# MMADHC, Cobalamin trafficking protein CblD in Homo sapiens

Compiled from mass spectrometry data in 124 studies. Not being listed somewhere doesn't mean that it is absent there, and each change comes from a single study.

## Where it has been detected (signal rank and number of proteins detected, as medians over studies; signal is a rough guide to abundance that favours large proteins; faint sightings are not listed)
RCC4 cells	#1200 of 6300 (1 study)
IMR-90 cells	#1500 of 7500 (1 study)
MD55A3 cells	#2100 of 7700 (1 study)
HUVEC-CS cells	#2200 of 5900 (1 study)
ECRF24 cells	#1800 of 3300 (1 study)
MCF-7 cells	#3500 of 8000 (3 studies, 3100 to 5100)
skin	#2300 of 3400 (1 study)
1321N1 cells	#4100 of 11000 (1 study)
placenta barrier model	#3400 of 7000 (1 study)
mesenchymal stem cells	#3600 of 7500 (1 study)
MIA PaCa-2 cells	#3600 of 6900 (2 studies, 1800 to 5300)
MDA-MB-468 cells	#4700 of 11000 (1 study)
H460 cells	#3700 of 6500 (1 study)
cholangiocytes	#4100 of 7500 (1 study)
PANC-1 cells	#4300 of 8200 (2 studies, 4100 to 4600)
SH-SY5Y cells	#4300 of 8100 (2 studies, 3100 to 5400)
HT-1080 cells	#4400 of 8200 (3 studies, 1600 to 5700)
Hs 578T cells	#3600 of 5500 (1 study)
HEK293T cells	#4300 of 7500 (4 studies, 3700 to 5300)
aortic smooth muscle cells	#3600 of 5300 (1 study)
BJ-5ta cells	#4000 of 6400 (1 study)
DLD-1 cells	#4800 of 8900 (3 studies, 2900 to 5000)
WM239A cells	#4300 of 7100 (1 study)
HFFF-TERT fibroblasts (Homo sapiens with human cytomegalovirus)	#3900 of 5800 (1 study)
HCT116 cells	#4600 of 7700 (6 studies, 2100 to 5700)
THP-1 cells	#4000 of 5900 (1 study)
COR-L24 cells	#4800 of 8500 (1 study)
HEK293 cells	#4800 of 8200 (7 studies, 4000 to 6900)
K029A cells	#4200 of 6300 (1 study)
Huh7 cells	#5300 of 9800 (3 studies, 4800 to 6300)
A673 cells	#4300 of 6300 (1 study)
embryonic stem cells	#4900 of 8100 (2 studies, 4300 to 5500)
U2OS cells	#5000 of 8300 (4 studies, 2900 to 5700)
K562 cells	#4900 of 7900 (4 studies, 4200 to 5300)
melanoma cells	#4700 of 7400 (1 study)
SU.86.86 cells	#4900 of 7900 (1 study)
foreskin fibroblasts	#5200 of 9000 (1 study)
A375 cells	#4700 of 7400 (2 studies, 4500 to 4900)
organotypic epidermis	#4500 of 6700 (1 study)
lymphoma cell lines	#5300 of 9100 (1 study)
MCF7 and T47D cells	#4800 of 7400 (1 study)
HAP1 cells	#4900 of 7600 (5 studies, 4000 to 5900)
mesangial cells	#4600 of 6800 (1 study)
RC-K8 cells	#5000 of 7800 (1 study)
OECM-1 cells	#4600 of 6700 (1 study)
Jurkat cells	#5200 of 8400 (2 studies, 4600 to 5800)
brain endothelial cells	#5400 of 8500 (1 study)
trophectoderm-like cells	#5400 of 8600 (1 study)
H441 cells	#5100 of 7700 (2 studies, 5000 to 5300)
neural stem cells	#5400 of 8400 (2 studies, 4500 to 6200)
HUVEC	#5100 of 7500 (2 studies, 4400 to 5700)
fibroblasts	#5000 of 7300 (1 study)
LNCaP cells	#5500 of 8800 (1 study)
fibroblasts (Homo sapiens with Murine respirovirus)	#5100 of 7300 (1 study)
aortic endothelial cells	#5500 of 8600 (1 study)
SK-MEL-147 cells	#5300 of 8000 (1 study)
MDA-MB-231 cells	#5800 of 9300 (3 studies, 3800 to 6000)
induced pluripotent stem cells	#5400 of 8100 (3 studies, 3800 to 6700)
ARPE-19 cells	#5500 of 8300 (1 study)
SW480 cells	#5700 of 8500 (1 study)
HT-29 cells	#6100 of 9100 (3 studies, 4300 to 6200)
cardiac endothelial cells	#5900 of 8400 (1 study)
embryoid bodies	#6100 of 9000 (1 study)
PC-3 cells	#6200 of 9000 (1 study)
SK-MEL-28 cells	#6800 of 11000 (1 study)
prostate cancer cells	#6500 of 9600 (1 study)

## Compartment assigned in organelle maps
cytosol, including cytoskeleton	U251 cells
mitochondrion	HEK293 cells

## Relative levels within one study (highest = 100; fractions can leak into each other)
HCC38 cells 100, BT-20 cells 87, HCC1143 cells 73, MDA-MB-157 cells 69, down to HCC1419 cells 52
MDA-MB-468 cells 100, HCC1937 cells 71, MDA-MB-453 cells 64, MDA-MB-231 cells 62, down to SUM185PE cells 44

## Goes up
differentiated polarized monolayers of human ARPE-19 cells | LPS (24 h) vs untreated | 1.4x (n=3)
human DU145 prostate cancer cells | GC7 vs untreated | 3.3x (n=3)
embryoid bodies differentiated from human hi12 iPSCs vs human hi12 induced pluripotent stem cells | embryoid bodies vs iPSCs | 2.6x (n=3)
human HEK cells with inducible His-tagged AFG3L2 | doxycycline-induced AFG3L2 E408Q vs uninduced (DMSO) | 1.8x (n=5)
human HEK cells with inducible His-tagged SPG7 | doxycycline-induced SPG7 E409Q vs uninduced (DMSO) | 1.5x (n=5)
human HT-1080 fibrosarcoma cells | elesclomol with CuCl2 vs vehicle (DMSO) | 2x (n=3)
proliferative early-passage human IMR90 lung fibroblasts | hydrogen peroxide (2 h, lysed 24 h later) vs untreated | 1.7x (n=3)
human IMR90 lung fibroblasts | 8 uM Bortezomib (4 h) vs untreated, proliferative cells | 2.1x (n=4)
human IMR90 lung fibroblasts | 8 uM Bortezomib (4 h) vs untreated, senescent cells | 2.2x (n=4)
human induced pluripotent stem cells 201B7 vs human dermal fibroblasts HDF1388 in culture | iPSC 201B7 vs parental dermal fibroblasts | 1.6x (n=3)
human induced pluripotent stem cells differentiated into keratinocytes in culture | passage 0 vs day 17 of differentiation | 1.8x (n=5)
human JMSU1 bladder cancer cells | erdafitinib-resistant vs parental | 1.8x (n=3)
human K029A melanoma cells | pitavastatin plus GGPP vs pitavastatin alone, in BRAF-inhibitor resistant cells | 1.3x (n=3)
human LNCaP cells | compound T (48 h) vs DMSO | 2.6x (n=3)
human MCF-7 breast cancer cells | FGF2 (24 h) vs control | quantified only in FGF2 24 h (n=3)
human MCF-7 breast cancer cells | FGF4 (24 h) vs control | quantified only in FGF4 24 h (n=3)
human MCF7 breast cancer cells | long-term estrogen-deprived (LTED) vs parental, both serum-starved and unstimulated | 1.5x (n=3)
human MDA-MB-231 triple-negative breast cancer cells | TR-57 (150 nM, 48 h) vs DMSO vehicle | 4.2x (n=11)
human OCI-Ly8 diffuse large B cell lymphoma cells | EZH2 inhibitor vs DMSO | 1.6x (n=4)
human U251 glioblastoma cells under continuous temozolomide treatment | temozolomide for 21 days vs untreated | 1.6x (n=5)

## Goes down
human A375 melanoma cells | riboflavin-deficient vs 1 µM riboflavin medium, 144 h | 2.5x (n=5)
human A549 lung epithelial cells | A. baumannii outer membrane vesicles (100 μg/ml, 3 h) vs PBS | 7.6x (n=5)
human A549 cells | influenza A virus infection (18 h) vs mock | 1.6x (n=3)
human clear cell renal cell carcinoma (ccRCC) cell line cells | STBD1 siRNA knockdown vs control siRNA | 1.6x (n=3)
cultured human cells (FamC set) | Torin vs DMSO | 1.4x (n=4)
human DU145 prostate cancer cells | menadione vs untreated | 1.8x (n=4)
embryoid bodies differentiated from human H9 embryonic stem cells vs human H9 embryonic stem cells | embryoid body differentiation vs undifferentiated stem cells | 1.4x (n=3)
human HCCLM3 hepatocellular carcinoma cells | TGFB1 (10 ng/mL, 48 h) vs untreated | 1.7x (n=3)
human HEK-293 cells | ferric ammonium citrate vs vehicle | 1.6x (n=3)
human HEK293 cells | BI03058451 (1 µM, 24 h) vs DMSO | 2x (n=3)
human HEK293 cells | cycloheximide (100 µg/ml, 24 h) vs DMSO | 2.1x (n=3)
human HEK293 cells | CC-885 (1 µM, 24 h) vs DMSO | 2x (n=3)
human HEK293T cells | chronic heat stress 39 °C for 1 day vs 37 °C, Hsp90α knockout | 1.7x (n=3)
human HEK293T cells | chronic heat stress 39 °C for 1 day vs 37 °C, Hsp90β knockout | 1.7x (n=3)
human HEK293T cells | DMAC1 knockout vs wild type | 1.9x (n=3)
induced hepatocytes differentiated from human iPSCs in culture vs human induced pluripotent stem cells | induced hepatocytes vs iPSCs, both control | quantified only in iPSC control (n=5)
human hiPSC-derived Ngn2-induced neurons vs human hiPSCs | Ngn2-induced neurons (18 days) vs hiPSCs | 5.5x (n=2)
H9 human embryonic stem cells differentiating into induced neurons by NGN2 induction | day 2 vs day 0 of neuronal differentiation | 1.4x (n=2)
H9 human embryonic stem cells differentiating into induced neurons by NGN2 induction | day 4 vs day 0 of neuronal differentiation | 1.7x (n=2)
H9 human embryonic stem cells differentiating into induced neurons by NGN2 induction | day 6 vs day 0 of neuronal differentiation | 1.6x (n=2)
H9 human embryonic stem cells differentiating into induced neurons by NGN2 induction | day 8 vs day 0 of neuronal differentiation | 1.4x (n=2); this study has 2 more such comparisons
human iPSC-derived cells carrying doxycycline-inducible NGN2, cultured feeder-free | day 7 of neuronal induction vs undifferentiated iPSCs | quantified only in iPSC (n=3)
human iPSC-derived cells carrying doxycycline-inducible NGN2, cultured feeder-free | day 14 of neuronal induction vs undifferentiated iPSCs | quantified only in iPSC (n=3)
human induced pluripotent stem cells differentiated into keratinocytes in culture | day 17 of differentiation vs day 0 | 2.8x (n=5)
human KOLF2.1J iPSCs differentiated into neurons in culture | day 3 of neuronal differentiation vs undifferentiated iPSCs | 2x (n=5)
human KOLF2.1J iPSCs differentiated into neurons in culture | day 7 of neuronal differentiation vs undifferentiated iPSCs | 3.9x (n=5)
human KOLF2.1J iPSCs differentiated into neurons in culture | day 10 of neuronal differentiation vs undifferentiated iPSCs | 5x (n=5)
human KOLF2.1J iPSCs differentiated into neurons in culture | day 14 of neuronal differentiation vs undifferentiated iPSCs | 5.9x (n=5); this study has 2 more such comparisons
human Ff-I01 iPSCs differentiated into hepatocyte-like cells in 2D culture | day 9 of differentiation vs day 0 iPSCs | 2.1x (n=3)
human Ff-I01 iPSCs differentiated into hepatocyte-like cells in 2D culture | day 11 of differentiation vs day 0 iPSCs | 2.2x (n=3)
human Ff-I01 iPSCs differentiated into hepatocyte-like cells in 2D culture | day 13 of differentiation vs day 0 iPSCs | 1.8x (n=3)
human Ff-I01 iPSCs differentiated into hepatocyte-like cells in 2D culture | day 17 of differentiation vs day 0 iPSCs | 3.5x (n=2)
human Ff-I01 iPSCs differentiated into hepatocyte-like cells in 2D culture | day 21 of differentiation vs day 0 iPSCs | 2.1x (n=3)
human K029A melanoma cells | pitavastatin (24 h) vs DMSO, in BRAF-inhibitor resistant cells | 1.3x (n=3)
chronically BRAF-inhibitor adapted human K029A melanoma cells | pitavastatin (24 h) vs DMSO, in LacZ-expressing cells | 1.4x (n=3)
human LNCaP prostate cancer cells vs human RWPE-1 benign prostate epithelial cells | LNCaP prostate cancer cells vs benign RWPE-1 cells, both in MEM | 1.5x (n=3)
human MDA-MB-231 breast cancer cells | CD44 siRNA knockdown vs control | 1.4x (n=3)
human MM1.S multiple myeloma cells | dexamethasone plus spironolactone 10 µM vs solvent control | 4x (n=4)
human MM1.S multiple myeloma cells | dexamethasone plus spironolactone 10 µM vs dexamethasone alone | 2.4x (n=4)
human NCI-H1944 lung adenocarcinoma cells | IFN-γ (24 h) vs no IFN-γ, both with PTP4A1 siRNA | 1.4x (n=3)
human NCI-H1944 lung adenocarcinoma cells | IFN-γ (48 h) vs no IFN-γ, both with PTP4A1 siRNA | 1.3x (n=3)
human PANC-1 pancreatic cancer cells | PRLX-93936 (500 nM, 10 h) vs DMSO | 2.8x (n=3)
human PANC-1 pancreatic cancer cells | RMC-7977 (168 h) vs DMSO | 1.6x (n=3)
human PaTu-8902 pancreatic cancer cells | 5 uM brequinar (24 h) vs DMSO | 1.6x (n=3)
human PaTu-8902 pancreatic cancer cells | 500 nM brequinar (7 days) vs DMSO | 1.7x (n=3)
human PaTu-8902 pancreatic cancer cells | 5 uM brequinar (7 days) vs DMSO | 2.2x (n=3)
human PaTu-8988T pancreatic cancer cells | 500 nM brequinar (24 h) vs DMSO | 1.4x (n=3)
human PaTu-8988T pancreatic cancer cells | 5 uM brequinar (24 h) vs DMSO | 3.5x (n=3)
human RWPE-1 benign prostate epithelial cells | KSFM vs MEM culture medium in RWPE-1 cells | 2x (n=3)
human SU-DHL-6 diffuse large B cell lymphoma cells | DOT1L inhibitor plus EZH2 inhibitor vs DMSO | 1.8x (n=4)
human SW1222 colorectal cancer cells | acidic pH 6.4 vs pH 7.4, both in hypoxia | 2.6x (n=3)
PMA-differentiated human THP-1 macrophages | MVA infection (4 h) vs mock-infected (4 h) | 2.7x (n=2)
PMA-differentiated human THP-1 macrophages | MVA infection (12 h) vs mock-infected (12 h) | 3.9x (n=2)
PMA-differentiated human THP-1 macrophages | MVA infection with cytosine arabinoside (12 h) vs mock-infected (12 h) | 3.4x (n=2)
human U251 glioblastoma cells under continuous temozolomide treatment | temozolomide for 3 days vs untreated | 2.3x (n=5)
human U251 glioblastoma cells under continuous temozolomide treatment | temozolomide for 6 days vs untreated | 4.5x (n=5)
human U251 glioblastoma cells under continuous temozolomide treatment | temozolomide for 10 days vs untreated | 2.6x (n=5)

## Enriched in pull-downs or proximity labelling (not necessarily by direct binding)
GFP-Trap pull-downs from human HEK293 Flp-In T-REx cells | ATP5MG-tFT pull-down vs ILE-Deg-tFT pull-down | quantified only in ATP5MG-tFT (n=4)
GFP-Trap pull-downs from human HEK293 Flp-In T-REx cells | ATP5MG-tFT pull-down vs pull-down from cells without fusion protein | quantified only in ATP5MG-tFT (n=4)